Homo sapiens Neural cell adhesion molecule L1-like protein (CHL1)

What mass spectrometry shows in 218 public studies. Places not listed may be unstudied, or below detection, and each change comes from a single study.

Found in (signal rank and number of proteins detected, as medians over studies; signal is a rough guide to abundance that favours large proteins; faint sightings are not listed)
• cerebrospinal fluid	rank 61 of 680 (34 studies, middle half 47 to 83)
• premotor cortex	rank 310 of 3700 (1 study)
• motor cortex	rank 320 of 3000 (1 study)
• dorsolateral prefrontal cortex	rank 440 of 2800 (1 study)
• cerebral cortex	rank 630 of 4600 (6 studies, 510 to 900)
• vitreous humor	rank 220 of 560 (3 studies, 160 to 370)
• aqueous humor	rank 260 of 740 (6 studies, 86 to 380)
• urine	rank 370 of 1500 (7 studies, 340 to 510)
• subplate	rank 320 of 830 (1 study)
• vestibular schwannoma	rank 280 of 530 (1 study)
• blood plasma	rank 290 of 570 (16 studies, middle half 270 to 310)
• frontal cortex	rank 750 of 3500 (6 studies, 310 to 1300)
• blood serum	rank 280 of 480 (7 studies, 170 to 400)
• brain	rank 860 of 4500 (4 studies, 560 to 1300)
• sural nerve	rank 400 of 920 (1 study)
• brainstem	rank 830 of 4000 (1 study)
• temporal cortex	rank 930 of 4800 (2 studies, 900 to 960)
• substantia nigra	rank 960 of 5000 (2 studies, 700 to 1200)
• hippocampal graft (Homo sapiens with Mus musculus)	rank 1200 of 7600 (1 study)
• cerebellum	rank 840 of 3700 (5 studies, 400 to 1300)
• OCI-Ly1 cells	rank 1200 of 7900 (1 study)
• perirhinal cortex	rank 1000 of 4900 (1 study)
• dentate gyrus	rank 1000 of 4900 (1 study)
• hippocampus	rank 920 of 4100 (4 studies, 530 to 1700)
• prefrontal cortex	rank 580 of 1600 (3 studies, 280 to 770)
• entorhinal cortex	rank 1000 of 4800 (1 study)
• sweat	rank 470 of 920 (2 studies)
• spinal cord	rank 460 of 820 (1 study)
• glioblastoma	rank 1300 of 6400 (3 studies, 1100 to 6200)
• striatum	rank 480 of 840 (1 study)
• white matter	rank 940 of 3100 (4 studies, 550 to 1100)
• follicular fluid	rank 530 of 980 (1 study)
• temporal lobe	rank 1100 of 3800 (1 study)
• dorsal subventricular zone	rank 520 of 770 (1 study)
• iPSC-derived neural cells	rank 1700 of 8300 (1 study)
• cortical organoids	rank 1400 of 5500 (2 studies, 780 to 2000)
• glioblastoma tumor	rank 1100 of 3100 (1 study)
• cerebellar cortex	rank 790 of 1500 (1 study)
• drain fluid	rank 790 of 1500 (1 study)
• surgical drain fluid	rank 850 of 1700 (1 study)
• lymph node perfusate	rank 860 of 1500 (1 study)
• olfactory bulb	rank 1300 of 3000 (2 studies, 1100 to 1400)
• CA1 region of hippocampus	rank 1700 of 5300 (1 study)
• epidermis	rank 1200 of 2600 (1 study)
• right atrium	rank 1700 of 5200 (2 studies, 1300 to 2000)
• nasal secretions	rank 880 of 1400 (1 study)
• medulla oblongata	rank 1300 of 2900 (1 study)
• exocrine pancreas parenchyma	rank 1900 of 5900 (1 study)
• olfactory mucosa	rank 1400 of 3300 (1 study)
• parietal cortex	rank 1500 of 3700 (1 study)
• tear fluid	rank 1400 of 3100 (4 studies, 1100 to 1700)
• trigeminal ganglion	rank 1200 of 2300 (1 study)
• amygdala	rank 1100 of 1700 (1 study)
• occipital cortex	rank 1700 of 3800 (1 study)
• kidney tubulointerstitium	rank 2300 of 6800 (1 study)
• amniotic fluid	rank 1200 of 1800 (1 study)
• kidney	rank 2100 of 5400 (2 studies, 2000 to 2300)
• craniopharyngioma	rank 1700 of 3600 (1 study)
• Purkinje cells	rank 1700 of 3400 (1 study)
• seminal vesicle	rank 1200 of 1800 (1 study)
• kidney cortex	rank 2400 of 6200 (1 study)
• colon submucosa/wall	rank 1700 of 3000 (1 study)
• cerebral organoids	rank 2600 of 6900 (2 studies, 1400 to 3800)
• nasal mucosa	rank 2000 of 4000 (1 study)
• pancreatic stroma	rank 2400 of 5300 (1 study)
• iPSC-derived astrocytes	rank 2600 of 6100 (2 studies, 2200 to 3100)
• medulloblastoma	rank 3100 of 8200 (1 study)
• medulloblastoma tumor	rank 3100 of 8300 (1 study)
• left atrium	rank 2500 of 5300 (1 study)
• colon mucosa	rank 2300 of 4200 (1 study)
• nasal epithelium ALI culture	rank 2300 of 4300 (1 study)
• pelvis bone marrow	rank 2600 of 5500 (1 study)
• skull	rank 2000 of 3300 (1 study)
• middle temporal gyrus	rank 2000 of 3200 (1 study)
• high-grade glioma	rank 2500 of 4600 (1 study)
• iPSC-derived dopaminergic neurons	rank 3500 of 8800 (1 study)
• sensorimotor cortex	rank 2100 of 3200 (1 study)
• skin	rank 2700 of 5200 (3 studies, 2200 to 3400)
• colon	rank 3000 of 5800 (2 studies, 2300 to 3700)
• differentiated neural progenitor cells	rank 3100 of 5900 (1 study)
• nasal epithelium ALI culture (Homo sapiens with Severe acute respiratory syndrome coronavirus 2)	rank 2700 of 4300 (1 study)
• melanoma	rank 3700 of 7400 (2 studies, 2700 to 4700)
• liver	rank 3700 of 7000 (2 studies, 2000 to 5500)
• ovarian tumor	rank 3800 of 7300 (3 studies, 3200 to 4500)
• adrenal gland	rank 3600 of 6300 (1 study)
• left ventricle	rank 3600 of 5600 (2 studies, 3400 to 3800)
• breast	rank 4200 of 7300 (1 study)
• kidney tubules	rank 3400 of 5000 (1 study)
• organotypic epidermis	rank 4500 of 6700 (1 study)
• colorectal tumor	rank 5700 of 10000 (1 study)
• iPSC-derived astrocytes (Homo sapiens with JC polyomavirus)	rank 5100 of 7600 (1 study)
• COR-L24 cells	rank 5500 of 8500 (1 study)
• lung	rank 5900 of 9800 (2 studies, 5600 to 6300)

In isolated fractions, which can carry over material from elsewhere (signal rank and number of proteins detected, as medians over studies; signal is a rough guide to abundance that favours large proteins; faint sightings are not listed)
• cerebrospinal fluid, extracellular vesicles	rank 32 of 680 (2 studies, 7 to 58)
• cerebrospinal fluid, depleted of abundant proteins	rank 40 of 730 (4 studies, 22 to 50)
• cerebrospinal fluid, bead-enriched fraction	rank 140 of 880 (1 study)
• blood serum, depleted of abundant proteins	rank 160 of 960 (4 studies, 110 to 240)
• hippocampus, lysis buffer extract	rank 330 of 4300 (1 study)
• hippocampus, RIPA buffer extract	rank 340 of 4200 (1 study)
• angular gyrus, sarkosyl-insoluble fraction	rank 500 of 7500 (1 study)
• nasal epithelial cells, mucus	rank 370 of 4000 (1 study)
• white matter, extracellular vesicles	rank 360 of 3500 (1 study)
• blood plasma, depleted of abundant proteins	rank 180 of 840 (13 studies, middle half 120 to 220)
• iPSC-derived astrocytes, culture medium	rank 370 of 3100 (1 study)
• aqueous humor, depleted of abundant proteins	rank 150 of 530 (1 study)
• Brodmann area 39 cortex, sarkosyl-insoluble fraction	rank 240 of 1200 (1 study)
• blood plasma, perchloric acid-soluble fraction	rank 180 of 660 (1 study)
• bronchial epithelial cells, mucus	rank 480 of 4000 (1 study)
• retina, lysis buffer extract	rank 720 of 4400 (1 study)
• angular gyrus, Sarkosyl-soluble fraction	rank 690 of 4000 (1 study)
• HCC4018 cells, culture medium	rank 420 of 1500 (1 study)
• cerebral cortex, synaptoneurosomes	rank 810 of 5400 (1 study)
• urine, extracellular vesicles	rank 620 of 2800 (2 studies, 440 to 810)
• spinal cord, synaptoneurosomes	rank 940 of 5500 (1 study)
• retina, RIPA buffer extract	rank 920 of 4600 (1 study)

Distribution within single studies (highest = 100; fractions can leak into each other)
• thyroid cancer cells 100, skin cancer cell lines 68, soft tissue cancer cell lines 52, liver cancer cell lines 52, down to breast cancer cell lines 34

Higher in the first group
• myelomeningocele vs healthy fetuses [amniotic fluid supernatant from human fetal pregnancies]: 15x (n=18)
• 4 months after COVID-19 vs acute phase [serum from human adults depleted of abundant proteins]: 2x (n=16)
• cortical organoids (IDMA medium) vs undifferentiated iPSCs [10-week cortical organoids differentiated from human induced pluripotent stem cells vs human induced pluripotent stem cells (UCLiOO017-A-1 line)]: quantified only in IDMA organoid (n=3)
• cortical organoids (BrainPhys medium) vs undifferentiated iPSCs [10-week cortical organoids differentiated from human induced pluripotent stem cells vs human induced pluripotent stem cells (UCLiOO017-A-1 line)]: quantified only in BrainPhys organoid (n=3)
• rosiglitazone vs solvent control [adipocytes differentiated in culture from stromal vascular fraction cells of human subcutaneous adipose tissue]: 3.4x (n=7)
• Ngn2-induced neurons (18 days) vs hiPSCs [human hiPSC-derived Ngn2-induced neurons vs human hiPSCs]: 4.9x (n=2)
• squamous cell carcinoma vs adenocarcinoma [primary non-small cell lung tumours from patients]: 1.7x (n=24)
• DOT1L inhibitor plus EZH2 inhibitor vs DMSO [human OCI-Ly18 diffuse large B cell lymphoma cells]: 1.8x (n=4)
• day 3 vs day 0 of neuronal induction, 2D culture [human ReNcell neural stem cells differentiated into neurons]: 3.7x (n=2)
• day 8 vs day 0 of neuronal induction, 2D culture [human ReNcell neural stem cells differentiated into neurons]: 3.1x (n=2)
• day 18 vs day 0 of neuronal induction, 2D culture [human ReNcell neural stem cells differentiated into neurons]: 3.4x (n=2)
• day 3 vs day 0 of neuronal induction, 3D culture [human ReNcell neural stem cells differentiated into neurons]: 1.4x (n=2)
• day 90 vs day 60 [intact dorsal forebrain-enriched telencephalic organoids grown from human H9 embryonic stem cells]: 1.8x (n=3)
• reconditioning with whole blood vs decellularized [tissue-engineered human veins]: 2.2x (n=15)

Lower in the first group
• COVID-19 patients vs healthy controls [high-abundance-protein-depleted serum from adult humans]: 1.3x (n=7)
• prototypic OROV BeAn infection vs mock [brain organoids derived from human induced pluripotent stem cells]: quantified only in Mock (n=3)
• novel reassortant OROV infection vs mock [brain organoids derived from human induced pluripotent stem cells]: quantified only in Mock (n=3)
• triple-negative breast tumor vs matched adjacent non-tumor tissue [surgically resected breast tissue from patients with triple-negative breast cancer]: 5.2x (n=9)
• 1% blood spike-in vs no blood [cerebrospinal fluid from human donors]: 3.5x (n=4)
• subarachnoid hemorrhage vs control [cerebrospinal fluid from human patients]: 1.8x (n=4)
• colorectal cancer tumor vs adjacent normal tissue [colon tissue from colorectal cancer patients]: 1.5x (n=45)
• lesional vs non-lesional skin of psoriasis patients [laser-microdissected inner epidermis (excluding stratum corneum) of human skin biopsies]: 2.3x (n=8)
• lesional psoriasis skin vs healthy control skin [laser-microdissected inner epidermis (excluding stratum corneum) of human skin biopsies]: 2.1x (n=8)
• TNFα and IL-1β stimulation (14 days) vs unstimulated [small extracellular vesicles from the supernatant of human iPSC-derived astrocytes]: 5.6x (n=5)
• H1N1 (MOI 5, 48 h) vs mock infection [human iPSC-derived (KOLF2.1J) neurons differentiated for 21 days]: 2x (n=3)
• H1N1 (MOI 5, 5 days) vs mock infection [human iPSC-derived (KOLF2.1J) neurons differentiated for 21 days]: 3.1x (n=3)
• SARS-CoV-2 infection (72 h) vs mock infection [primary human nasal epithelial cells differentiated at air-liquid interface]: 1.5x (n=6)
• day 18 vs day 0 of neuronal induction, 3D culture [human ReNcell neural stem cells differentiated into neurons]: 1.3x (n=2)
• 7 days after wounding vs 1 day after wounding [full-thickness skin biopsies from leg wounds of healthy older adults]: 1.4x (n=14)
• CKD stage 3 vs healthy controls [urine of adult people]: 7.4x (n=6)
• CKD stage 5 vs healthy controls [urine of adult people]: 22x (n=6)
• CKD stage 5 vs CKD stage 1 [urine of adult people]: 13x (n=9)
• recipients 4 weeks after transplantation vs donors before transplantation [urine of people in living kidney transplantation]: 1.7x (n=23)

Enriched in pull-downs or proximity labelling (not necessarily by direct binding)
• biotinylated glycoproteins vs non-biotinylated background, parental cells [cell surface of human 293T cells]: 120x (n=4)
• surface-biotinylated capture vs control capture, hypoxia [streptavidin pull-downs from patient-derived glioblastoma culture U3017MG]: quantified only in Surface hypoxia (n=3)

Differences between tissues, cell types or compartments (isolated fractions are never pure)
• density fraction 4 (endo-lysosomal-enriched EVs) vs fraction 1 (plasma membrane-enriched EVs) [extracellular vesicles isolated by density gradient from postmortem brain tissue of individuals with Alzheimer's disease]: 1.6x lower (n=8)
• density fraction 7 (mitochondria-enriched EVs) vs fraction 4 (endo-lysosomal-enriched EVs) [extracellular vesicles isolated by density gradient from postmortem brain tissue of individuals with Alzheimer's disease]: 1.7x lower (n=8)
• density fraction 8 vs fraction 1 [extracellular vesicles isolated by density gradient from postmortem brain tissue of individuals with Alzheimer's disease]: 3.7x lower (n=5)
• isolated cerebral vessels vs bulk cortical tissue [cortical brain tissue of healthy adult humans]: 9.8x lower (n=4)
• cerebrospinal fluid vs blood plasma, medulloblastoma patients [Homo sapiens extracellular vesicles]: 24x higher (n=3)